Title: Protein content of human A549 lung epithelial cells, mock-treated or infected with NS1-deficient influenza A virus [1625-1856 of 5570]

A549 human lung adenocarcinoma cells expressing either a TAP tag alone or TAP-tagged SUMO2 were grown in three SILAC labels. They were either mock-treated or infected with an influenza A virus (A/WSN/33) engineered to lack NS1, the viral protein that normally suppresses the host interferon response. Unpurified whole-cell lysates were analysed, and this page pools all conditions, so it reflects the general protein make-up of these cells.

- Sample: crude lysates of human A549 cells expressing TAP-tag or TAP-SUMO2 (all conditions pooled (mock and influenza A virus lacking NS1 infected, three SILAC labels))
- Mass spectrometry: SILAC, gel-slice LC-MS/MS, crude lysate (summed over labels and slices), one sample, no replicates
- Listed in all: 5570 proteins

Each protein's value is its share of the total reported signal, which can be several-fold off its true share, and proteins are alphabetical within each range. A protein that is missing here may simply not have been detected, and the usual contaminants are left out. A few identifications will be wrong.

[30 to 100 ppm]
gene,accession,protein
AAR2,Q9Y312,Protein AAR2 homolog
AARSD1,Q9BTE6,Alanyl-tRNA editing protein Aarsd1
ABCC4,O15439,ATP-binding cassette sub-family C member 4
ABHD14B,Q96IU4,Putative protein-lysine deacylase ABHD14B
ABR,Q12979,Active breakpoint cluster region-related protein
ACADM,P11310,"Medium-chain specific acyl-CoA dehydrogenase, mitochondrial"
ACSL4,O60488,Long-chain-fatty-acid--CoA ligase 4
ADNP,Q9H2P0,Activity-dependent neuroprotector homeobox protein
ADPGK,Q9BRR6,ADP-dependent glucokinase
ARFGEF2,Q9Y6D5,Brefeldin A-inhibited guanine nucleotide-exchange protein 2
ARHGEF17,Q96PE2,Rho guanine nucleotide exchange factor 17
ARL6IP5,O75915,PRA1 family protein 3
ASCC3,Q8N3C0,Activating signal cointegrator 1 complex subunit 3
ATP13A1,Q9HD20,Endoplasmic reticulum transmembrane helix translocase
ATP5F1D,P30049,"ATP synthase F(1) complex subunit delta, mitochondrial"
BAG3,O95817,BAG family molecular chaperone regulator 3
BCAS2,O75934,Pre-mRNA-splicing factor SPF27
BID,P55957,BH3-interacting domain death agonist
BLTP2,Q14667,Bridge-like lipid transfer protein family member 2
BTAF1,O14981,TATA-binding protein-associated factor 172
BYSL,Q13895,Bystin
CAB39,Q9Y376,Calcium-binding protein 39
CAT,P04040,Catalase
CCDC47,Q96A33,PAT complex subunit CCDC47
CDC5L,Q99459,Cell division cycle 5-like protein
CFAP20,Q9Y6A4,Cilia- and flagella-associated protein 20
CHMP2A,O43633,Charged multivesicular body protein 2a
CIP2A,Q8TCG1,Protein CIP2A
CIT,O14578,Citron Rho-interacting kinase
COLGALT1,Q8NBJ5,Procollagen galactosyltransferase 1
COMMD9,Q9P000,COMM domain-containing protein 9
CPD,O75976,Carboxypeptidase D
CPSF1,Q10570,Cleavage and polyadenylation specificity factor subunit 1
CPSF2,Q9P2I0,Cleavage and polyadenylation specificity factor subunit 2
CSK,P41240,Tyrosine-protein kinase CSK
CTBP1,Q13363,C-terminal-binding protein 1
CTBP2,P56545,C-terminal-binding protein 2
CTSL,P07711,Procathepsin L
CUL2,Q13617,Cullin-2
CYP2S1,Q96SQ9,Cytochrome P450 2S1
CZIB,Q9NWV4,CXXC motif containing zinc binding protein
DCTN4,Q9UJW0,Dynactin subunit 4
DDX39A,O00148,ATP-dependent RNA helicase DDX39A
DERL1,Q9BUN8,Derlin-1
DHX37,Q8IY37,Probable ATP-dependent RNA helicase DHX37
DNAJA3,Q96EY1,"DnaJ homolog subfamily A member 3, mitochondrial"
DNAJC2,Q99543,DnaJ homolog subfamily C member 2
DNPH1,O43598,5-hydroxymethyl-dUMP N-hydrolase
DOCK10,Q96BY6,Dedicator of cytokinesis protein 10
DST,Q03001,Dystonin
ELOC,Q15369,Elongin-C
EMC2,Q15006,ER membrane protein complex subunit 2
EMC7,Q9NPA0,Endoplasmic reticulum membrane protein complex subunit 7
ENAH,Q8N8S7,Protein enabled homolog
ERLIN1,O75477,Erlin-1
ERMP1,Q7Z2K6,Endoplasmic reticulum metallopeptidase 1
ETHE1,O95571,"Persulfide dioxygenase ETHE1, mitochondrial"
EXOSC7,Q15024,Exosome complex component RRP42
FANCI,Q9NVI1,Fanconi anemia group I protein
FBXO22,Q8NEZ5,F-box only protein 22
FHL1,Q13642,Four and a half LIM domains protein 1
FHOD1,Q9Y613,FH1/FH2 domain-containing protein 1
FN3KRP,Q9HA64,Ketosamine-3-kinase
FOCAD,Q5VW36,Focadhesin
FTH1,P02794,Ferritin heavy chain
GAA,P10253,Lysosomal alpha-glucosidase
GALM,Q96C23,Galactose mutarotase
GAPVD1,Q14C86,GTPase-activating protein and VPS9 domain-containing protein 1
GATD3,P0DPI2,"Glutamine amidotransferase-like class 1 domain-containing protein 3, mitochondrial"
GBE1,Q04446,"1,4-alpha-glucan-branching enzyme"
GIGYF2,Q6Y7W6,GRB10-interacting GYF protein 2
GIT1,Q9Y2X7,ARF GTPase-activating protein GIT1
GNAI1,P63096,Guanine nucleotide-binding protein G(i) subunit alpha-1
GOLGA3,Q08378,Golgin subfamily A member 3
GOLGA4,Q13439,Golgin subfamily A member 4
GPC1,P35052,Glypican-1
GTF2F2,P13984,General transcription factor IIF subunit 2
HADH,Q16836,"Hydroxyacyl-coenzyme A dehydrogenase, mitochondrial"
HGH1,Q9BTY7,Protein HGH1 homolog
HGS,O14964,Hepatocyte growth factor-regulated tyrosine kinase substrate
HIP1,O00291,Huntingtin-interacting protein 1
HM13,Q8TCT9,Signal peptide peptidase
HS1BP3,Q53T59,HCLS1-binding protein 3
HTATSF1,O43719,17S U2 SnRNP complex component HTATSF1
IFI35,P80217,Interferon-induced 35 kDa protein
IGBP1,P78318,Immunoglobulin-binding protein 1
IGF2BP3,O00425,Insulin-like growth factor 2 mRNA-binding protein 3
ITGB4,P16144,Integrin beta-4
KDELR2,P33947,ER lumen protein-retaining receptor 2
KDM1A,O60341,Lysine-specific histone demethylase 1A
KDM3B,Q7LBC6,Lysine-specific demethylase 3B
KIDINS220,Q9ULH0,Kinase D-interacting substrate of 220 kDa
LIN7C,Q9NUP9,Protein lin-7 homolog C
LMO7,Q8WWI1,LIM domain only protein 7
LTN1,O94822,E3 ubiquitin-protein ligase listerin
LUC7L3,O95232,Luc7-like protein 3
LYPLA2,O95372,Acyl-protein thioesterase 2
M6PR,P20645,Cation-dependent mannose-6-phosphate receptor
MAD2L1,Q13257,Mitotic spindle assembly checkpoint protein MAD2A
MAGED2,Q9UNF1,Melanoma-associated antigen D2
MANF,P55145,Mesencephalic astrocyte-derived neurotrophic factor
MDN1,Q9NU22,Midasin
MGST3,O14880,"Glutathione S-transferase 3, mitochondrial"
MPHOSPH10,O00566,U3 small nucleolar ribonucleoprotein protein MPP10
MRPL11,Q9Y3B7,Large ribosomal subunit protein uL11m
MRPL13,Q9BYD1,Large ribosomal subunit protein uL13m
MRPL15,Q9P015,Large ribosomal subunit protein uL15m
MRPL39,Q9NYK5,Large ribosomal subunit protein mL39
MRPL45,Q9BRJ2,Large ribosomal subunit protein mL45
MRPS2,Q9Y399,Small ribosomal subunit protein uS2m
MTOR,P42345,Serine/threonine-protein kinase mTOR
MYADM,Q96S97,Myeloid-associated differentiation marker
MYLK2,Q9H1R3,"Myosin light chain kinase 2, skeletal/cardiac muscle"
MYO5A,Q9Y4I1,Unconventional myosin-Va
NDUFA8,P51970,NADH dehydrogenase [ubiquinone] 1 alpha subcomplex subunit 8
NDUFB10,O96000,NADH dehydrogenase [ubiquinone] 1 beta subcomplex subunit 10
NDUFS8,O00217,"NADH dehydrogenase [ubiquinone] iron-sulfur protein 8, mitochondrial"
NDUFV2,P19404,"NADH dehydrogenase [ubiquinone] flavoprotein 2, mitochondrial"
NEMF,O60524,Ribosome quality control complex subunit NEMF
NFU1,Q9UMS0,"NFU1 iron-sulfur cluster scaffold homolog, mitochondrial"
NHERF1,O14745,Na(+)/H(+) exchange regulatory cofactor NHE-RF1
NHLRC2,Q8NBF2,NHL repeat-containing protein 2
NHP2,Q9NX24,H/ACA ribonucleoprotein complex subunit 2
NIT1,Q86X76,Deaminated glutathione amidase
NKRF,O15226,NF-kappa-B-repressing factor
NLE1,Q9NVX2,Notchless protein homolog 1
NNT,Q13423,"NAD(P) transhydrogenase, mitochondrial"
NOSIP,Q9Y314,Nitric oxide synthase-interacting protein
NUBP2,Q9Y5Y2,Cytosolic Fe-S cluster assembly factor NUBP2
NUFIP2,Q7Z417,FMR1-interacting protein NUFIP2
NUP35,Q8NFH5,Nucleoporin NUP35
NUP37,Q8NFH4,Nucleoporin Nup37
OASL,Q15646,2'-5'-oligoadenylate synthase-like protein
OCIAD1,Q9NX40,OCIA domain-containing protein 1
OCIAD2,Q56VL3,OCIA domain-containing protein 2
PAK4,O96013,Serine/threonine-protein kinase PAK 4
PARVA,Q9NVD7,Alpha-parvin
PBK,Q96KB5,Lymphokine-activated killer T-cell-originated protein kinase
PDCD10,Q9BUL8,Programmed cell death protein 10
PDCD5,O14737,Programmed cell death protein 5
PDCL3,Q9H2J4,Phosducin-like protein 3
PFKL,P17858,"ATP-dependent 6-phosphofructokinase, liver type"
PGP,A6NDG6,Glycerol-3-phosphate phosphatase
PHF2,O75151,Lysine-specific demethylase PHF2
PICALM,Q13492,Phosphatidylinositol-binding clathrin assembly protein
PLSCR1,O15162,Phospholipid scramblase 1
PMPCB,O75439,Mitochondrial-processing peptidase subunit beta
PNO1,Q9NRX1,RNA-binding protein PNO1
PPCS,Q9HAB8,Phosphopantothenate--cysteine ligase
PPIL1,Q9Y3C6,Peptidyl-prolyl cis-trans isomerase-like 1
PPP1R7,Q15435,Protein phosphatase 1 regulatory subunit 7
PPP4R3A,Q6IN85,Serine/threonine-protein phosphatase 4 regulatory subunit 3A
PRKACA,P17612,cAMP-dependent protein kinase catalytic subunit alpha
PRKAG1,P54619,5'-AMP-activated protein kinase subunit gamma-1
PRP4K,Q13523,Serine/threonine-protein kinase PRP4 homolog
PRXL2A,Q9BRX8,Peroxiredoxin-like 2A
PSMG1,O95456,Proteasome assembly chaperone 1
PSPH,P78330,Phosphoserine phosphatase
PTBP3,O95758,Polypyrimidine tract-binding protein 3
PTGES,O14684,Prostaglandin E synthase
PTK2,Q05397,Focal adhesion kinase 1
PTPN23,Q9H3S7,Tyrosine-protein phosphatase non-receptor type 23
PUM3,Q15397,Pumilio homolog 3
QNG1,Q5T6V5,Queuosine 5'-phosphate N-glycosylase/hydrolase
QSOX2,Q6ZRP7,Sulfhydryl oxidase 2
RAB27B,O00194,Ras-related protein Rab-27B
RAB32,Q13637,Ras-related protein Rab-32
RAB3GAP1,Q15042,Rab3 GTPase-activating protein catalytic subunit
RAP1GDS1,P52306,Rap1 GTPase-GDP dissociation stimulator 1
RAVER1,Q8IY67,Ribonucleoprotein PTB-binding 1
RB1,P06400,Retinoblastoma-associated protein
RBM27,Q9P2N5,RNA-binding protein 27
RCN2,Q14257,Reticulocalbin-2
REEP5,Q00765,Receptor expression-enhancing protein 5
RFC2,P35250,Replication factor C subunit 2
RHEB,Q15382,GTP-binding protein Rheb
RIF1,Q5UIP0,Telomere-associated protein RIF1
RNPS1,Q15287,RNA-binding protein with serine-rich domain 1
RPAP1,Q9BWH6,RNA polymerase II-associated protein 1
RPAP3,Q9H6T3,RNA polymerase II-associated protein 3
RPP30,P78346,Ribonuclease P protein subunit p30
RPS21,P63220,Small ribosomal subunit protein eS21
S100A13,Q99584,Protein S100-A13
SAMM50,Q9Y512,Sorting and assembly machinery component 50 homolog
SART1,O43290,U4/U6.U5 tri-snRNP-associated protein 1
SCCPDH,Q8NBX0,Saccharopine dehydrogenase-like oxidoreductase
SCD,O00767,Stearoyl-CoA desaturase
SCO1,O75880,"Protein SCO1 homolog, mitochondrial"
SCP2,P22307,Sterol carrier protein 2
SDSL,Q96GA7,Serine dehydratase-like
SEC11A,P67812,Signal peptidase complex catalytic subunit SEC11A
SEC24B,O95487,Protein transport protein Sec24B
SEL1L,Q9UBV2,Protein sel-1 homolog 1
SERPINE1,P05121,Plasminogen activator inhibitor 1
SIN3A,Q96ST3,Paired amphipathic helix protein Sin3a
SLC2A1,P11166,"Solute carrier family 2, facilitated glucose transporter member 1"
SLIRP,Q9GZT3,"SRA stem-loop-interacting RNA-binding protein, mitochondrial"
SLX4,Q8IY92,Structure-specific endonuclease subunit SLX4
SMCHD1,A6NHR9,Structural maintenance of chromosomes flexible hinge domain-containing protein 1
SNRPB2,P08579,U2 small nuclear ribonucleoprotein B''
SPCS3,P61009,Signal peptidase complex subunit 3
SPTLC1,O15269,Serine palmitoyltransferase 1
SRPK1,Q96SB4,SRSF protein kinase 1
STAG2,Q8N3U4,Cohesin subunit SA-2
STIM1,Q13586,Stromal interaction molecule 1
STK24,Q9Y6E0,Serine/threonine-protein kinase 24
STUB1,Q9UNE7,E3 ubiquitin-protein ligase CHIP
SUMF2,Q8NBJ7,Inactive C-alpha-formylglycine-generating enzyme 2
SYPL1,Q16563,Synaptophysin-like protein 1
TATDN1,Q6P1N9,Deoxyribonuclease TATDN1
THOC5,Q13769,THO complex subunit 5
TIMM44,O43615,Mitochondrial import inner membrane translocase subunit TIM44
TM9SF3,Q9HD45,Transmembrane 9 superfamily member 3
TMED2,Q15363,Transmembrane emp24 domain-containing protein 2
TMEM41B,Q5BJD5,Transmembrane protein 41B
TPP1,O14773,Tripeptidyl-peptidase 1
TRMT1L,Q7Z2T5,tRNA (guanine(27)-N(2))-dimethyltransferase
TXLNA,P40222,Alpha-taxilin
UBLCP1,Q8WVY7,Ubiquitin-like domain-containing CTD phosphatase 1
UPP1,Q16831,Uridine phosphorylase 1
USP39,Q53GS9,Ubiquitin carboxyl-terminal hydrolase 39
UTP14A,Q9BVJ6,U3 small nucleolar RNA-associated protein 14 homolog A
VMP1,Q96GC9,Vacuole membrane protein 1
VPS4A,Q9UN37,Vacuolar protein sorting-associated protein 4A
WDHD1,O75717,WD repeat and HMG-box DNA-binding protein 1
WDR11,Q9BZH6,WD repeat-containing protein 11
WDR3,Q9UNX4,WD repeat-containing protein 3
XPNPEP1,Q9NQW7,Xaa-Pro aminopeptidase 1
ZC3H15,Q8WU90,Zinc finger CCCH domain-containing protein 15
ZNF326,Q5BKZ1,DBIRD complex subunit ZNF326
ZNFX1,Q9P2E3,NFX1-type zinc finger-containing protein 1
ZW10,O43264,Centromere/kinetochore protein zw10 homolog